## Glycerophospholipid changes in mouse B cells expressing dominant-negative Twinkle helicase

Twinkle is the helicase that unwinds mitochondrial DNA during replication. The K320E mutant acts as a dominant negative, so cells expressing it gradually lose mitochondrial DNA and oxidative phosphorylation. The mutant was switched on in maturing B cells with CD23-Cre. Splenic B cells from these mice and from Cre-only controls were activated with LPS, and their glycerophospholipids were profiled by shotgun lipidomics.

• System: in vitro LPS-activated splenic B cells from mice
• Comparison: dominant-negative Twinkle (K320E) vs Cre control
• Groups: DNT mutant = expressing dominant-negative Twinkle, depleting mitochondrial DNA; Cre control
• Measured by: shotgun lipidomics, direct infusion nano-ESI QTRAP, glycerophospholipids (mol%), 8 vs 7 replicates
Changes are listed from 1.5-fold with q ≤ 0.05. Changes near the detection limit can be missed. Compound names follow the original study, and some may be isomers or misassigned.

Of 89 compounds tested, 5 were higher and 6 lower in “DNT mutant” than in “Cre control”.

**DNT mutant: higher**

| Name | Factor | Replicates agreeing |
| --- | --- | --- |
| PA 40:6 | 2x | 5/5 |
| PA 40:5 | 2x | 5/5 |
| PA 38:4 | 1.9x | 5/5 |
| PI 38:5 | 1.7x | 8/8 |
| PI 36:4 | 1.6x | 8/8 |

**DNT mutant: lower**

| Molecule | Factor | Replicates agreeing |
| --- | --- | --- |
| PA 34:0 | 2.3x | 8/8 |
| PI 36:1 | 1.9x | 8/8 |
| PE 36:1 | 1.7x | 8/8 |
| PA 32:0 | 1.7x | 8/8 |
| PI 34:1 | 1.7x | 8/8 |
| PI 38:2 | 1.5x | 8/8 |

Among phosphatidic acids, the saturated species PA 32:0 and PA 34:0 are lower in the mutant cells. The polyunsaturated species PA 38:4, 40:5 and 40:6 are higher. Because values are mole percentages of the measured phospholipids, these are shifts in composition rather than absolute amounts.